Title: PA1669 – Type VI secretion system membrane subunit TssM in Pseudomonas aeruginosa

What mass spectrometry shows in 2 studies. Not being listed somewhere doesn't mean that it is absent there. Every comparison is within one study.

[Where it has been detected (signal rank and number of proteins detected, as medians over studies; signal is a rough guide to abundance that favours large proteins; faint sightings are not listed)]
* cultured cells (Pseudomonas aeruginosa with Pseudomonas phage WCHPA-P1) — no. 2400 of 3400 (1 study)

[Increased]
* Pseudomonas aeruginosa clinical isolate LESB58 grown in cation-adjusted Mueller-Hinton broth | carbenicillin (4 h) vs untreated 4 h control | 11× (n=4)
* Pseudomonas aeruginosa clinical isolate LESB58 grown in cation-adjusted Mueller-Hinton broth | piperacillin (4 h) vs untreated 4 h control | 3.7× (n=4)